Title: ilvB, Acetolactate synthase isozyme 1 large subunit, Escherichia coli

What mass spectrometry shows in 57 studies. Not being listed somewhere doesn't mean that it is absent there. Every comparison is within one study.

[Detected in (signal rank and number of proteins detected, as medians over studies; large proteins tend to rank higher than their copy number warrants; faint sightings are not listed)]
cultured cells (Escherichia coli with Escherichia virus T7) — no. 660 of 2700 (1 study)
cultured cells (Escherichia coli with Piromyces finnis) — no. 650 of 1600 (1 study)
cultured cells — no. 730 of 1800 (48 studies, middle half 460 to 1100)
biofilm — no. 870 of 1800 (1 study)

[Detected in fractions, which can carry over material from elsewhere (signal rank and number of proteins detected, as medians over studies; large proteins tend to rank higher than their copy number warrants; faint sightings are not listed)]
culture medium (Escherichia phage lambda with Escherichia coli) — no. 310 of 1500 (1 study)
cultured cells, soluble fraction — no. 400 of 2100 (1 study)
cultured cells, insoluble fraction — no. 590 of 2200 (1 study)

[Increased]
L31 deletion vs wild type — Escherichia coli K-12 MG1655 cells — 2.7-fold (n=3)
editing-deficient IleRS vs wild-type IleRS, both with clpB deletion and valine added — Escherichia coli K-12 cells — 1.8-fold (n=4)
valine added vs no addition, editing-deficient IleRS with clpB deletion — Escherichia coli K-12 cells — 1.7-fold (n=4)
norvaline added vs no addition, editing-deficient IleRS with clpB deletion — Escherichia coli K-12 cells — 2.9-fold (n=4)
norvaline added vs no addition, editing-deficient IleRS — Escherichia coli K-12 cells — 2.2-fold (n=4)
aerobic vs anaerobic growth, wild type — uropathogenic Escherichia coli CFT073 cells grown in MOPS glucose minimal medium — 4.3-fold (n=3)
aerobic vs anaerobic growth, wild type — Escherichia coli K-12 MG1655 cells grown in MOPS glucose minimal medium — 1.5-fold (n=3)
carbon starvation (4 h in M9 salts without carbon) vs exponential growth in LB — Escherichia coli K-12 cultures grown in LB — 3.1-fold (n=2)
early stationary phase vs exponential phase — Escherichia coli K-12 DH5α cells grown in M9LB medium — 2.4-fold (n=3)
hfq deletion vs wild type — Escherichia coli K-12 MG1655 cells grown in Gutnick minimal medium and nitrogen-starved for 24 h — 7.7-fold (n=3)
lon E240K suppressor vs rnpA49 parent, both at 30 C — Escherichia coli K-12 MG1655 cultures — 1.3-fold (n=2)
5x rnpA49 amplification vs rnpA49 parent, both at 30 C — Escherichia coli K-12 MG1655 cultures — 4.4-fold (n=2)
5x rnpA49 amplification vs rnpA49 parent, both at 40 C — Escherichia coli K-12 MG1655 cultures — 2.5-fold (n=2)
K4M* strain vs K4e parental strain, during mevalonate production — engineered formatotrophic Escherichia coli K4 strains carrying the mevalonate pathway plasmid — 1.7-fold (n=4)
evolved K4Me1 vs K4e parental strain, during mevalonate production — engineered formatotrophic Escherichia coli K4 strains carrying the mevalonate pathway plasmid — 1.7-fold (n=4)
evolved K4Me2 vs K4e parental strain, during mevalonate production — engineered formatotrophic Escherichia coli K4 strains carrying the mevalonate pathway plasmid — 4.6-fold (n=4)
stationary phase (22 h) vs exponential phase (3 h) — Escherichia coli BLR(DE3) cells grown in Luria Bertani broth — 3.5-fold (n=5)
Resc4 expression vs natural metC expression — soluble fraction of E. coli delta metC cells grown in minimal medium to stationary phase — 1.9-fold (n=3)

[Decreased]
CP4-57 prophage deletion vs wild type, mid-log in LB — Escherichia coli BW25113 cultures — 1.8-fold (n=3)
ssrA deletion vs wild type, mid-log in LB — Escherichia coli BW25113 cultures — 1.8-fold (n=3)
CP4-57 prophage deletion vs wild type, mid-log in LB — Escherichia coli MG1655 cultures — 1.5-fold (n=3)
ssrA deletion vs wild type, mid-log in LB — Escherichia coli MG1655 cultures — 1.6-fold (n=3)
combined ettA, uup, yheS and ybiT deletion vs wild type — Escherichia coli BW25113 total proteome — 1.5-fold (n=2)
human serum vs RPMI medium, 2 h — Escherichia coli clinical strain MS14384 cells — 1.8-fold (n=6)
fur deletion vs wild type, anaerobic growth — uropathogenic Escherichia coli CFT073 cells grown in MOPS glucose minimal medium — 2.8-fold (n=3)
fur deletion vs wild type, anaerobic growth — Escherichia coli K-12 MG1655 cells grown in MOPS glucose minimal medium — 1.9-fold (n=3)
90 min outgrowth vs stationary phase (0 min) — Escherichia coli K-12 cells growing in LB — 11-fold (n=2)
exponential phase vs lag phase — Escherichia coli K-12 DH5α cells grown in M9LB medium — 1.4-fold (n=3)
sdsR deletion vs wild type — Escherichia coli K-12 MG1655 cells grown in Gutnick minimal medium and nitrogen-starved for 24 h — 1.5-fold (n=3)
nitroxoline-resistant mutant M1 vs wild type — Escherichia coli ATCC 25922 grown to early stationary phase in Mueller-Hinton broth — 2.6-fold (n=4)
nitroxoline-resistant mutant M7 vs wild type — Escherichia coli ATCC 25922 grown to early stationary phase in Mueller-Hinton broth — 1.9-fold (n=4)
nitroxoline-resistant mutant M10 vs wild type — Escherichia coli ATCC 25922 grown to early stationary phase in Mueller-Hinton broth — 3.1-fold (n=4)
mnmA deletion vs wild type — Escherichia coli BW25113 cells grown anaerobically in LB with nitrate — 8-fold (n=3)
glucose plus casamino acids vs glucose only, wild type — Escherichia coli BW25113 cells grown in M9 minimal medium — 4-fold (n=3)
glucose plus casamino acids vs glucose only, argR deletion — Escherichia coli BW25113 cells grown in M9 minimal medium — 4.3-fold (n=3)
strain LY177 vs strain BW25113, both in glucose — Escherichia coli cells grown in M9 minimal medium — 1.9-fold (n=3)
glucose plus casamino acids vs glucose only, strain LY177 — Escherichia coli cells grown in M9 minimal medium — 3.1-fold (n=3)
tolC ybjP double deletion vs wild type, stationary phase — Escherichia coli BW25113 cells grown in Mueller Hinton broth, stationary phase — 1.8-fold (n=3)

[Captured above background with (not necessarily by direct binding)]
probe A-PM-P2 10 µM vs DMSO — probe-labelled Escherichia coli K-12 cells, avidin pull-down — 2-fold (n=4)
probe A-PM-P2 50 µM vs DMSO — probe-labelled Escherichia coli K-12 cells, avidin pull-down — 5.4-fold (n=4)